== Oryza sativa Os02g0205300 (26S proteasome regulatory particle triple-A ATPase subunit6) ==

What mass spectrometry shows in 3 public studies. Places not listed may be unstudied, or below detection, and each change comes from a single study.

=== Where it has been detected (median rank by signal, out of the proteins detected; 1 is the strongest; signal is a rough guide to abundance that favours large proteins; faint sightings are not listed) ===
cultured cells	rank 570 of 1900 (1 study)
leaf	rank 1900 of 7700 (2 studies, 1400 to 2300)
seed	rank 2000 of 6000 (1 study)